Whole-cell proteome of human induced pluripotent stem cells differentiating into cardiomyocytes (trypsin digest, days 0–31 pooled) (rows 1–439 of 10990)

Human induced pluripotent stem cells were guided into ventricular cardiomyocytes by first activating Wnt signalling with the GSK3 inhibitor CHIR99021 and then blocking it with IWP2. Non-cardiac cells were then removed by metabolic selection in glucose-free, lactate-containing medium. Whole-cell pellets were collected at stages from the pluripotent state to about a month into differentiation, digested with trypsin/LysC and analysed together. The search database also included predicted proteins from ribosome-profiling open reading frames.

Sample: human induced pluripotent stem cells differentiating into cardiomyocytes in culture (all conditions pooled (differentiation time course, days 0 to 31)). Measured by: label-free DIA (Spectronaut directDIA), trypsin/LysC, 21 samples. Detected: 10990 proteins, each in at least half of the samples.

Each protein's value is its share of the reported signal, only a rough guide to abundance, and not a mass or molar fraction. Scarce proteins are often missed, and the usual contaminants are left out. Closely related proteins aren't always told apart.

H2AC18 | 2.9%
ACTG1 | 1.9%
H2BC18 | 1.5%
H4C1 | 1.1%
H1-3 | 0.8%
H1-5 | 0.69%
EEF1A1 | 0.63%
HNRNPA2B1 | 0.51%
TUBB4B | 0.49%
TUBA1A | 0.48%
HSPD1 | 0.46%
PPIA | 0.42%
GAPDH | 0.42%
MYL3 | 0.4%
ENO1 | 0.4%
KRT8 | 0.4%
ACTB | 0.39%
HSPE1 | 0.38%
ACTA1 | 0.38%
ATP5F1B | 0.36%
HNRNPA1 | 0.34%
HSP90AA1 | 0.33%
HNRNPK | 0.32%
ATP5F1A | 0.31%
HSPA5 | 0.3%
DES | 0.28%
HNRNPU | 0.27%
TUBB | 0.26%
HSP90AB1 | 0.26%
PDIA3 | 0.26%
HSPA8 | 0.25%
MDH2 | 0.24%
HSP90B1 | 0.24%
TRAP1 | 0.23%
HNRNPM | 0.23%
RPS27A | 0.22%
TPI1 | 0.22%
HNRNPD | 0.22%
SLC25A5 | 0.22%
HNRNPC | 0.21%
H3C15 | 0.21%
HSPA9 | 0.21%
RPL4 | 0.21%
PKM | 0.2%
KRT18 | 0.2%
MIF | 0.2%
HNRNPH1 | 0.19%
ALDOA | 0.19%
PFN1 | 0.19%
CALR | 0.19%
TUBA4A | 0.18%
RPLP2 | 0.18%
DDX5 | 0.18%
NCL | 0.18%
KRT19 | 0.18%
LDHA | 0.18%
NPM1 | 0.18%
PDIA6 | 0.18%
TUBB3 | 0.17%
PCBP2 | 0.17%
PRDX1 | 0.17%
SLC25A3 | 0.17%
HNRNPA3 | 0.16%
H2AZ1/H2AZ2 | 0.16%
RPS3 | 0.16%
PGK1 | 0.15%
PCBP1 | 0.15%
RPSA | 0.15%
SERPINH1 | 0.15%
YWHAZ | 0.15%
ILF3 | 0.15%
BSG | 0.14%
PHB2 | 0.14%
VDAC2 | 0.14%
RPL6 | 0.14%
RPS3A | 0.14%
RPL7 | 0.14%
CANX | 0.14%
RAN | 0.14%
TPM1 | 0.14%
RPS25 | 0.14%
PHB1 | 0.14%
FUS | 0.13%
CALM1/CALM2/CALM3 | 0.13%
RPS8 | 0.13%
HMGA1 | 0.13%
RPL27A | 0.13%
DDX3X | 0.13%
TRIM28 | 0.13%
DHX9 | 0.13%
PPIB | 0.13%
RPS18 | 0.13%
GSTP1 | 0.13%
MT-CO2 | 0.13%
HNRNPL | 0.13%
IGF2BP3 | 0.13%
XRCC6 | 0.13%
TAF15 | 0.13%
SRSF7 | 0.12%
PRDX3 | 0.12%
RPL18 | 0.12%
PDIA4 | 0.12%
ACTBL2 | 0.12%
RPL13 | 0.12%
ILF2 | 0.12%
SRSF1 | 0.12%
TUBB2B | 0.12%
LDHB | 0.12%
VDAC1 | 0.12%
P4HB | 0.12%
PSAP | 0.12%
MSTRG.28509.10_6 | 0.11%
RPL12 | 0.11%
NONO | 0.11%
RTN4 | 0.11%
PGAM1 | 0.11%
ERP29 | 0.11%
COX4I1 | 0.11%
SFPQ | 0.11%
RPS13 | 0.11%
SET | 0.11%
XRCC5 | 0.11%
EIF4A1 | 0.11%
PRDX6 | 0.11%
RDX | 0.11%
GANAB | 0.11%
RPL7A | 0.11%
VCP | 0.11%
HNRNPDL | 0.1%
CFL1 | 0.1%
HNRNPR | 0.1%
CYCS | 0.1%
STMN1 | 0.1%
RPS19 | 0.1%
RPL17 | 0.1%
H1-4 | 0.1%
CCT8 | 0.1%
TPM3 | 0.1%
CS | 0.1%
RPS6 | 0.1%
RPS14 | 0.1%
RPL10A | 0.098%
LMNB1 | 0.098%
RPS12 | 0.098%
RPS5 | 0.097%
RPL8 | 0.097%
ATP1A1 | 0.097%
TUFM | 0.095%
SLC2A3 | 0.095%
U2AF2 | 0.093%
GOT2 | 0.093%
EEF2 | 0.093%
RPS4X | 0.092%
HNRNPAB | 0.092%
MARCKS | 0.092%
RPL23A | 0.091%
FLNA | 0.091%
MATR3 | 0.091%
IGF2BP1 | 0.091%
RPS9 | 0.09%
PHGDH | 0.09%
CTSC | 0.09%
PRKCSH | 0.089%
ANXA6 | 0.089%
DDX17 | 0.089%
PRDX5 | 0.089%
CKB | 0.088%
EIF5A | 0.088%
ENST00000403258_6 | 0.088%
PTGES3 | 0.087%
RPL24 | 0.086%
HNRNPF | 0.086%
KHSRP | 0.086%
MACROH2A2 | 0.086%
RPS20 | 0.085%
H1-2 | 0.085%
RPS2 | 0.084%
PGRMC1 | 0.084%
COX5A | 0.084%
COX5B | 0.083%
SNU13 | 0.083%
RPL36 | 0.083%
RPL14 | 0.083%
RPLP0 | 0.083%
STIP1 | 0.082%
HSD17B10 | 0.082%
MDH1 | 0.082%
RPS28 | 0.08%
RACK1 | 0.08%
RPL5 | 0.08%
ATP5PD | 0.08%
CTSD | 0.08%
C1QBP | 0.079%
TMPO | 0.078%
CTSB | 0.078%
H2BC11 | 0.078%
H1-0 | 0.078%
YWHAE | 0.077%
PRKDC | 0.076%
PTBP1 | 0.076%
RBBP7 | 0.076%
FUBP1 | 0.076%
RPL26 | 0.076%
RPS15A | 0.076%
RPS21 | 0.076%
PARP1 | 0.075%
RPL13A | 0.075%
FAM162A | 0.075%
LRPPRC | 0.075%
SNRNP70 | 0.074%
ATP5PO | 0.074%
HMGB1 | 0.074%
SYNCRIP | 0.073%
FSCN1 | 0.073%
PAICS | 0.073%
H3-7 | 0.073%
HSPB1 | 0.073%
ACTN1 | 0.073%
APEX1 | 0.073%
NIPSNAP1 | 0.073%
KHDRBS1 | 0.072%
SHMT2 | 0.072%
MACROH2A1 | 0.072%
RPL27 | 0.072%
RPS16 | 0.071%
NOP58 | 0.071%
HYOU1 | 0.071%
YBX1 | 0.071%
VIM | 0.07%
RPL10 | 0.07%
UQCRC1 | 0.07%
KHDRBS3 | 0.07%
PPP2R1A | 0.069%
CTNNB1 | 0.069%
BANF1 | 0.069%
SPTBN1 | 0.068%
H2AC21 | 0.068%
SRSF3 | 0.068%
MSTRG.7581.8_12 | 0.068%
DEK | 0.068%
SPTAN1 | 0.068%
PRDX2 | 0.068%
SRSF6 | 0.068%
SFXN1 | 0.068%
HSPA1A/HSPA1B | 0.067%
ALYREF | 0.067%
CLTC | 0.067%
RPL15 | 0.067%
RBM14 | 0.067%
ST13 | 0.067%
RPL23 | 0.067%
ANXA5 | 0.066%
RPL3 | 0.066%
TOP1 | 0.066%
ACTN4 | 0.066%
ENST00000508595_4 | 0.066%
RPL29 | 0.066%
GPI | 0.065%
DDOST | 0.065%
RHOA | 0.065%
RPN1 | 0.065%
TCP1 | 0.065%
MYL9 | 0.065%
AK4 | 0.064%
TPM4 | 0.064%
UBA1 | 0.064%
NME2 | 0.064%
CCT3 | 0.064%
LRRC59 | 0.064%
EWSR1 | 0.064%
CALU | 0.063%
IDH2 | 0.063%
SLC25A6 | 0.063%
DBN1 | 0.063%
CLIC1 | 0.063%
SRP14 | 0.063%
MCM5 | 0.063%
CYC1 | 0.063%
ALDH7A1 | 0.063%
ATP5F1C | 0.063%
MYH7 | 0.062%, detected in 15 of 21
EEF1G | 0.062%
MARCKSL1 | 0.062%
ELAVL1 | 0.062%
RNPS1 | 0.062%
MCM3 | 0.062%
CCT6A | 0.061%
FLNC | 0.061%
HK1 | 0.061%
UQCRC2 | 0.061%
CCT2 | 0.061%
ATP1B1 | 0.06%
ACO2 | 0.06%
HMGB2 | 0.06%
ARF1 | 0.06%
LIN28A | 0.06%
TKT | 0.06%
PSIP1 | 0.059%
RPL11 | 0.059%
RPL19 | 0.059%
RPL31 | 0.059%
EEF1D | 0.059%
ATP2A2 | 0.059%
RPS15 | 0.059%
CCT4 | 0.058%
SLC16A1 | 0.058%
FASN | 0.058%
RBMX | 0.058%
HNRNPA0 | 0.058%
ETFA | 0.058%
TOP2B | 0.058%
MYH9 | 0.057%
DNAH1 | 0.057%
BASP1 | 0.057%
RPLP1 | 0.057%
DLAT | 0.057%
SLC25A4 | 0.057%
PABPC1 | 0.057%
TIMM13 | 0.056%
SLC2A1 | 0.056%
FN1 | 0.056%
NAP1L1 | 0.056%
CSE1L | 0.056%
DPYSL3 | 0.056%
EEF1B2 | 0.056%
KPNB1 | 0.056%
ENST00000471856_1 | 0.056%
CAPZB | 0.056%
HNRNPH3 | 0.056%
SERBP1 | 0.056%
YWHAQ | 0.056%
PODXL | 0.055%
UCHL1 | 0.055%
UGP2 | 0.055%
MYH10 | 0.055%
NACA | 0.055%
TARDBP | 0.055%
SF3B2 | 0.055%
APOE | 0.055%
SDHB | 0.054%
NASP | 0.054%
SUPT16H | 0.054%
PEBP1 | 0.054%
CYB5R3 | 0.054%
ATP5PF | 0.054%
NUP93 | 0.053%
IDH1 | 0.053%
UQCRFS1 | 0.053%
DDX21 | 0.053%
GDI2 | 0.053%
ADH5 | 0.053%
RAB7A | 0.053%
MYL4 | 0.053%, detected in 18 of 21
MYL7 | 0.053%, detected in 17 of 21
SRP9 | 0.053%
EFTUD2 | 0.052%
ISYNA1 | 0.052%
PRPF19 | 0.052%
HNRNPUL1 | 0.052%
RUVBL1 | 0.052%
CTNNA1 | 0.052%
TXN | 0.052%
EIF4A3 | 0.052%
PYCR1 | 0.052%
PSPC1 | 0.052%
PDHB | 0.051%
STOML2 | 0.051%
PYGM | 0.051%
ENST00000562833_15 | 0.051%
ERH | 0.051%
LAMP1 | 0.051%
HSD17B4 | 0.051%
ATP5MG | 0.051%
SRSF9 | 0.051%
HADHB | 0.05%
VAPA | 0.05%
HADHA | 0.05%
SEPTIN7 | 0.05%
U2AF1 | 0.05%
ALDH18A1 | 0.05%
FBL | 0.05%
PRDX4 | 0.05%
ALDH2 | 0.05%
YWHAB | 0.05%
AHCY | 0.05%
HMGB3 | 0.05%
SF3B1 | 0.05%
SRSF2 | 0.049%
PGRMC2 | 0.049%
TUBB6 | 0.049%
SSB | 0.049%
TXNDC5 | 0.049%
RPL30 | 0.049%
ECI1 | 0.049%
CCT5 | 0.049%
HMGA2 | 0.049%
SUB1 | 0.049%
LSM3 | 0.049%
TMED10 | 0.049%
CRABP1 | 0.049%
PDK1 | 0.049%
MSTRG.641.13_1 | 0.049%
SSRP1 | 0.049%
MSTRG.2285.3_1 | 0.048%
GATD3 | 0.048%
BCLAF1 | 0.048%
RCC2 | 0.048%
PDHA1 | 0.048%
VCL | 0.048%
SF3A3 | 0.048%
HNRNPUL2 | 0.048%
SOD1 | 0.048%
ETFB | 0.047%
ITGB1 | 0.047%
TXNDC12 | 0.047%
CCT7 | 0.047%
G3BP1 | 0.047%
TOMM22 | 0.047%
COQ3 | 0.047%
NUDT21 | 0.047%
SSBP1 | 0.047%
RPS11 | 0.047%
KPNA2 | 0.047%
TPP1 | 0.047%
NDUFA8 | 0.047%
SRRM2 | 0.047%
CKAP4 | 0.047%
PLD3 | 0.046%
RBBP4 | 0.046%
DLST | 0.046%
PSMC6 | 0.046%
RSL1D1 | 0.046%
PSMA1 | 0.046%
CCAR2 | 0.046%
RPS10-NUDT3 | 0.046%
CBX5 | 0.046%
ENST00000551916_12 | 0.045%
NOP56 | 0.045%
GNB1 | 0.045%

Because stages from pluripotent cells to beating cardiomyocytes are pooled, the top of the list mixes epithelial keratins 8 and 18, typical of pluripotent cells, with sarcomeric and muscle proteins such as ventricular myosin light chain MYL3, desmin and skeletal alpha-actin, which immature stem-cell-derived cardiomyocytes express. Histones, actins, tubulins, translation elongation factor, hnRNPs and chaperones account for much of the highest-ranked proteins, as expected for a whole-cell lysate. Values are each protein's share of total signal, not absolute amounts, and the replicates are repeat differentiations of a single cell line.